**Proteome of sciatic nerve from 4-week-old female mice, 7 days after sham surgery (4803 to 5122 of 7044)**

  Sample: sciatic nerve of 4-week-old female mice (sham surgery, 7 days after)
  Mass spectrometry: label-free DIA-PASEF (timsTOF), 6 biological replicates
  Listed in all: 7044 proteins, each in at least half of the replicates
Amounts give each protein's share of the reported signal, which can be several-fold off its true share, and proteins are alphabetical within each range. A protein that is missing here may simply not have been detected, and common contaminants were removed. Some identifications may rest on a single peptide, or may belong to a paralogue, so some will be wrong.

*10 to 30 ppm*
  Aaas Aladin
  Abca1 Phospholipid-transporting ATPase ABCA1
  Abca7 ATP-binding cassette sub-family A member 7
  Abca8a ABC-type organic anion transporter ABCA8A
  Ace2 Angiotensin-converting enzyme 2
  Acvrl1 Activin receptor type-1-like
  Ap4m1 AP-4 complex subunit mu-1
  Apaf1 Apoptotic protease-activating factor 1
  Apbb1 Amyloid beta precursor protein binding family B member 1
  Aph1a Gamma-secretase subunit APH-1A
  Apobr Apolipoprotein B receptor
  Arhgap6 Rho GTPase-activating protein 6
  Arhgef25 Rho guanine nucleotide exchange factor 25
  Arid1a/Arid1b AT-rich interactive domain-containing protein 1A
  Arl10 ADP-ribosylation factor-like protein 10
  Arl15 ADP-ribosylation factor-like protein 15
  Arl6 ADP-ribosylation factor-like protein 6
  Atp2a3 Sarcoplasmic/endoplasmic reticulum calcium ATPase 3
  Atp6ap1 V-type proton ATPase subunit S1
  Atp9b Probable phospholipid-transporting ATPase IIB
  Axl Tyrosine-protein kinase receptor UFO
  Bag2 BAG family molecular chaperone regulator 2
  Bcar1 Breast cancer anti-estrogen resistance protein 1
  Bcas2 Pre-mRNA-splicing factor SPF27
  Becn1 Beclin-1
  Bloc1s4 Biogenesis of lysosome-related organelles complex 1 subunit 4
  Bmpr1a Bone morphogenetic protein receptor type-1A
  Borcs6 BLOC-1-related complex subunit 6
  Bsdc1 BSD domain-containing protein 1
  Btd Biotinidase
  Btk Tyrosine-protein kinase BTK
  C2cd2l Phospholipid transfer protein C2CD2L
  Camlg Guided entry of tail-anchored proteins factor CAMLG
  Casp1 Caspase-1
  Ccdc134 Coiled-coil domain-containing protein 134
  Cd2bp2 CD2 antigen cytoplasmic tail-binding protein 2
  Cdk14 Cyclin-dependent kinase 14
  Celsr3 Cadherin EGF LAG seven-pass G-type receptor 3
  Cep170b Centrosomal protein of 170 kDa protein B
  Clcn5 H(+)/Cl(-) exchange transporter 5
  Clcn6 H(+)/Cl(-) exchange transporter 6
  Cmklr1 Chemerin-like receptor 1
  Cnot3 CCR4-NOT transcription complex subunit 3
  Cnot9 CCR4-NOT transcription complex subunit 9
  Cnst Consortin
  Cog1 Conserved oligomeric Golgi complex subunit 1
  Cog3 Conserved oligomeric Golgi complex subunit 3
  Col8a1 Collagen alpha-1(VIII) chain
  Commd6 COMM domain-containing protein 6
  Commd8 COMM domain-containing protein 8
  Coq3 Ubiquinone biosynthesis O-methyltransferase, mitochondrial
  Coq6 Ubiquinone biosynthesis monooxygenase COQ6, mitochondrial
  Cpsf4 Cleavage and polyadenylation specificity factor subunit 4
  Cradd Death domain-containing protein CRADD
  Crispld2 Cysteine-rich secretory protein LCCL domain-containing 2
  Crybg3 Beta/gamma crystallin domain-containing protein 3
  Crym Ketimine reductase mu-crystallin
  Csrp3 Cysteine and glycine-rich protein 3
  Cstf2 Cleavage stimulation factor subunit 2
  Ctnna2 Catenin alpha-2
  Ctr9 RNA polymerase-associated protein CTR9 homolog
  Cutc Copper homeostasis protein cutC homolog
  Cyb5d2 Neuferricin
  Cyp27a1 Sterol 26-hydroxylase, mitochondrial
  Cyth3 Cytohesin-3
  D17h6s53e Uncharacterized protein C6orf47 homolog
  Dap3 Small ribosomal subunit protein mS29
  Dcaf11 DDB1- and CUL4-associated factor 11
  Dcxr L-xylulose reductase
  Ddr1/Ddr2 Epithelial discoidin domain-containing receptor 1
  Dgkh Diacylglycerol kinase eta
  Dnaaf5 Dynein axonemal assembly factor 5
  Dnmt3a DNA (cytosine-5)-methyltransferase 3A
  Dnttip2 Deoxynucleotidyltransferase terminal-interacting protein 2
  Eef2k Eukaryotic elongation factor 2 kinase
  Efnb3 Ephrin-B3
  Elac2 Zinc phosphodiesterase ELAC protein 2
  Elp5 Elongator complex protein 5
  Erbb3 Receptor tyrosine-protein kinase erbB-3
  Eva1b Protein eva-1 homolog B
  Evi2b Protein EVI2B
  Exosc1 Exosome complex component CSL4
  Exosc10 Exosome complex component 10
  Exosc4 Exosome complex component RRP41
  Extl2 Exostosin-like 2
  F3 Tissue factor
  Fam171a2 Protein FAM171A2
  Fbxw8 F-box/WD repeat-containing protein 8
  Fez1 Fasciculation and elongation protein zeta-1
  Fez2 Fasciculation and elongation protein zeta-2
  Filip1l Filamin A-interacting protein 1-like
  Frmd4a FERM domain-containing protein 4A
  Frmd6 FERM domain-containing protein 6
  Fry Protein furry homolog
  Fut11 GDP-fucose protein O-fucosyltransferase 4
  Fxyd6 FXYD domain-containing ion transport regulator 6
  Fyco1 FYVE and coiled-coil domain-containing protein 1
  Fyttd1 UAP56-interacting factor
  Gab2 GRB2-associated-binding protein 2
  Galnt17 Polypeptide N-acetylgalactosaminyltransferase 17
  Gas1 Growth arrest-specific protein 1
  Gas6 Growth arrest-specific protein 6
  Gatad2a Transcriptional repressor p66 alpha
  Gbp6 Guanylate-binding protein 6
  Get1 Guided entry of tail-anchored proteins factor 1
  Gfra2 GDNF family receptor alpha-2
  Gigyf2 GRB10-interacting GYF protein 2
  Gnb5 Guanine nucleotide-binding protein subunit beta-5
  Gng2 Guanine nucleotide-binding protein G(I)/G(S)/G(O) subunit gamma-2
  Golga4 Golgin subfamily A member 4
  Gpalpp1 GPALPP motifs-containing protein 1
  Gpkow G-patch domain and KOW motifs-containing protein
  Grk6 G protein-coupled receptor kinase 6
  Gsta3 Glutathione S-transferase A3
  Gtf2f1 General transcription factor IIF subunit 1
  Gtf2f2 General transcription factor IIF subunit 2
  Gucy1a1 Guanylate cyclase soluble subunit alpha-1
  Hcn4 Potassium/sodium hyperpolarization-activated cyclic nucleotide-gated channel 4
  Hddc2 5'-deoxynucleotidase HDDC2
  Hdhd5 Haloacid dehalogenase-like hydrolase domain-containing 5
  Heatr5a HEAT repeat-containing protein 5A
  Hexim1 Protein HEXIM1
  Hmga2 High mobility group protein HMGI-C
  Hp Haptoglobin
  Hpf1 Histone PARylation factor 1
  Hs2st1 Heparan sulfate 2-O-sulfotransferase 1
  Hspb2 Heat shock protein beta-2
  Htra1 Serine protease HTRA1
  Idua Alpha-L-iduronidase
  Ift122 Intraflagellar transport protein 122 homolog
  Igsf3 Immunoglobulin superfamily member 3
  Ilkap Integrin-linked kinase-associated serine/threonine phosphatase 2C
  Ints3 Integrator complex subunit 3
  Ipo11 Importin-11
  Irak4 Interleukin-1 receptor-associated kinase 4
  Itga3 Integrin alpha-3
  Jmy Junction-mediating and -regulatory protein
  Katnb1 Katanin p80 WD40 repeat-containing subunit B1
  Kcmf1 E3 ubiquitin-protein ligase KCMF1
  Kcnj13 Inward rectifier potassium channel 13
  Kera Keratocan
  Kif19 Kinesin-like protein KIF19
  Kyat1 Kynurenine--oxoglutarate transaminase 1
  Kyat3 Kynurenine--oxoglutarate transaminase 3
  Lancl3 LanC-like protein 3
  Leo1 RNA polymerase-associated protein LEO1
  Lonp2 Lon protease homolog 2, peroxisomal
  Loxl3 Lysyl oxidase homolog 3
  Lyrm4 LYR motif-containing protein 4
  Lyve1 Lymphatic vessel endothelial hyaluronic acid receptor 1
  Maip1 m-AAA protease-interacting protein 1, mitochondrial
  Mapk8ip1 C-Jun-amino-terminal kinase-interacting protein 1
  Mcat Malonyl-CoA-acyl carrier protein transacylase, mitochondrial
  Mcm4 DNA replication licensing factor MCM4
  Mcm6 DNA replication licensing factor MCM6
  Mdk Midkine
  Meak7 MTOR-associated protein MEAK7
  Mettl13 eEF1A lysine and N-terminal methyltransferase
  Mfsd1 Lysosomal dipeptide transporter MFSD1
  Mios GATOR2 complex protein MIOS
  Mlst8 Target of rapamycin complex subunit LST8
  Mocs3 Adenylyltransferase and sulfurtransferase MOCS3
  Mpp7 MAGUK p55 subfamily member 7
  Mrpl1 Large ribosomal subunit protein uL1m
  Mrpl14 Large ribosomal subunit protein uL14m
  Mrps11 Small ribosomal subunit protein uS11m
  Mrps15 Small ribosomal subunit protein uS15m
  Mrps16 Small ribosomal subunit protein bS16m
  Mrps2 Small ribosomal subunit protein uS2m
  Mrps31 Small ribosomal subunit protein mS31
  Mrs2 Magnesium transporter MRS2 homolog, mitochondrial
  Msh6 DNA mismatch repair protein Msh6
  Msrb2 Methionine-R-sulfoxide reductase B2, mitochondrial
  mt-Nd2 NADH-ubiquinone oxidoreductase chain 2
  Mtmr3 Phosphatidylinositol-3,5-bisphosphate 3-phosphatase MTMR3
  Mtres1 Mitochondrial transcription rescue factor 1
  Nav1 Neuron navigator 1
  Ncf4 Neutrophil cytosol factor 4
  Ndufaf4 NADH dehydrogenase [ubiquinone] 1 alpha subcomplex assembly factor 4
  Nelfe Negative elongation factor E
  Ngp Neutrophilic granule protein
  Nipbl Nipped-B-like protein
  Nkiras2 NF-kappa-B inhibitor-interacting Ras-like protein 2
  Nol9 Polynucleotide 5'-hydroxyl-kinase NOL9
  Nosip Nitric oxide synthase-interacting protein
  Nradd Death domain-containing membrane protein NRADD
  Nup43 Nucleoporin Nup43
  Nup62 Nuclear pore glycoprotein p62
  Nvl Nuclear valosin-containing protein-like
  Oaf Out at first protein homolog
  Obsl1 Obscurin-like protein 1
  Osmr Oncostatin-M-specific receptor subunit beta
  Otud4 OTU domain-containing protein 4
  Paf1 RNA polymerase II-associated factor 1 homolog
  Pak4 Serine/threonine-protein kinase PAK 4
  Pank2/Pank3 Pantothenate kinase 2, mitochondrial
  Parn Poly(A)-specific ribonuclease PARN
  Parp9 Protein mono-ADP-ribosyltransferase PARP9
  Pbxip1 Pre-B-cell leukemia transcription factor-interacting protein 1
  Pcyt1b Choline-phosphate cytidylyltransferase B
  Pecr Peroxisomal trans-2-enoyl-CoA reductase
  Phf2 Lysine-specific demethylase PHF2
  Pi4kb Phosphatidylinositol 4-kinase beta
  Pik3c2a Phosphatidylinositol 4-phosphate 3-kinase C2 domain-containing subunit alpha
  Pkhd1l1 Fibrocystin-L
  Pkig cAMP-dependent protein kinase inhibitor gamma
  Plcl1 Inactive phospholipase C-like protein 1
  Plek Pleckstrin
  Plekha1 Pleckstrin homology domain-containing family A member 1
  Plekhf2 Pleckstrin homology domain-containing family F member 2
  Plekhg2 Pleckstrin homology domain-containing family G member 2
  Pmvk Phosphomevalonate kinase
  Pold1 DNA polymerase delta catalytic subunit
  Ppfia3 Liprin-alpha-3
  Ppif Peptidyl-prolyl cis-trans isomerase F, mitochondrial
  Ppil3 Peptidyl-prolyl cis-trans isomerase-like 3
  Ppp4r1 Serine/threonine-protein phosphatase 4 regulatory subunit 1
  Ppp4r2 Serine/threonine-protein phosphatase 4 regulatory subunit 2
  Ppp4r3a Serine/threonine-protein phosphatase 4 regulatory subunit 3A
  Ppt2 Lysosomal thioesterase PPT2
  Prex1 Phosphatidylinositol 3,4,5-trisphosphate-dependent Rac exchanger 1 protein
  Prkab1 5'-AMP-activated protein kinase subunit beta-1
  Prkce Protein kinase C epsilon type
  Prmt3 Protein arginine N-methyltransferase 3
  Prpf38a Pre-mRNA-splicing factor 38A
  Prpf4b
  Psmg2 Proteasome assembly chaperone 2
  Ptprm Receptor-type tyrosine-protein phosphatase mu
  Rab39b Ras-related protein Rab-39B
  Rab3il1 Guanine nucleotide exchange factor for Rab-3A
  Rab43 Ras-related protein Rab-43
  Rab7b Ras-related protein Rab-7b
  Rab9b Ras-related protein Rab-9B
  Rabgap1l Rab GTPase-activating protein 1-like
  Rap1gap2 Rap1 GTPase-activating protein 2
  Rasa2 Ras GTPase-activating protein 2
  Rbm10
  Rbm28 RNA-binding protein 28
  Rbmxl1 RNA binding motif protein, X-linked-like-1
  Retnla Resistin-like alpha
  Rgs6/Rgs7 Regulator of G-protein signaling 6
  Rmc1 Regulator of MON1-CCZ1 complex
  Rnf141 RING finger protein 141
  Rnf2 E3 ubiquitin-protein ligase RING2
  Rnf40 E3 ubiquitin-protein ligase BRE1B
  Rpap3 RNA polymerase II-associated protein 3
  Rps6ka5 Ribosomal protein S6 kinase alpha-5
  Rtf1 RNA polymerase-associated protein RTF1 homolog
  Sars2 Serine--tRNA ligase, mitochondrial
  Sdk1 Protein sidekick-1
  Selenow Selenoprotein W
  Serinc3 Serine incorporator 3
  Sfrp1 Secreted frizzled-related protein 1
  Sfxn2 Sideroflexin-2
  Sh2b1 SH2B adapter protein 1
  Shfl Shiftless antiviral inhibitor of ribosomal frameshifting protein homolog
  Shpk Sedoheptulokinase
  Sipa1l1 Signal-induced proliferation-associated 1-like protein 1
  Skt Sickle tail protein
  Slc5a3 Sodium/myo-inositol cotransporter
  Slc7a6 Y+L amino acid transporter 2
  Smc2 Structural maintenance of chromosomes protein 2
  Smg8 Nonsense-mediated mRNA decay factor SMG8
  Snrpc U1 small nuclear ribonucleoprotein C
  Snx30 Sorting nexin-30
  Soat1 Sterol O-acyltransferase 1
  Sowahc Ankyrin repeat domain-containing protein SOWAHC
  Spon1 Spondin-1
  Srp9 Signal recognition particle 9 kDa protein
  Srpx Sushi-repeat-containing protein SRPX
  Stard3 StAR-related lipid transfer protein 3
  Stim2 Stromal interaction molecule 2
  Sting1 Stimulator of interferon genes protein
  Stn1 CST complex subunit STN1
  Supt6h Transcription elongation factor SPT6
  Sympk Symplekin
  Tamm41 Phosphatidate cytidylyltransferase, mitochondrial
  Tanc2 Protein TANC2
  Tbc1d2b TBC1 domain family member 2B
  Tbc1d9/Tbc1d9b TBC1 domain family member 9
  Tbck TBC domain-containing protein kinase-like protein
  Tbrg4 FAST kinase domain-containing protein 4
  Tbxa2r Thromboxane A2 receptor
  Tdrd3 Tudor domain-containing protein 3
  Thoc6 THO complex subunit 6 homolog
  Timp3 Metalloproteinase inhibitor 3
  Tmem104 Transmembrane protein 104
  Tmem230 Transmembrane protein 230
  Tmem260 Protein O-mannosyl-transferase TMEM260
  Tmem35a Novel acetylcholine receptor chaperone
  Tmem38b Trimeric intracellular cation channel type B
  Tmem97 Sigma intracellular receptor 2
  Tmprss5 Transmembrane protease serine 5
  Tomm20 Mitochondrial import receptor subunit TOM20 homolog
  Tomm40l Mitochondrial import receptor subunit TOM40B
  Top3a/Top3b DNA topoisomerase 3-alpha
  Tor1b Torsin-1B
  Tp53bp1 TP53-binding protein 1
  Traf2 TNF receptor-associated factor 2
  Trappc10 Trafficking protein particle complex subunit 10
  Ttc23l Tetratricopeptide repeat protein 23-like
  Ttc39c Tetratricopeptide repeat protein 39C
  Tubgcp3 Gamma-tubulin complex component 3
  Tulp3 Tubby-related protein 3
  Txndc15 Thioredoxin domain-containing protein 15
  Txnrd3 Thioredoxin reductase 3
  Ubac1 Ubiquitin-associated domain-containing protein 1
  Ubap2 Ubiquitin-associated protein 2
  Ube2g1 Ubiquitin-conjugating enzyme E2 G1
  Ube3b Ubiquitin-protein ligase E3B
  Usp13 Ubiquitin carboxyl-terminal hydrolase 13
  Uvrag UV radiation resistance-associated protein
  Vps37c Vacuolar protein sorting-associated protein 37C
  Wdr45b WD repeat domain phosphoinositide-interacting protein 3
  Wwc2 Protein WWC2
  Xab2 Pre-mRNA-splicing factor SYF1
  Xrcc1 DNA repair protein XRCC1
  Zbtb20 Zinc finger and BTB domain-containing protein 20
  Zfyve21 Zinc finger FYVE domain-containing protein 21
  Zyg11b Protein zyg-11 homolog B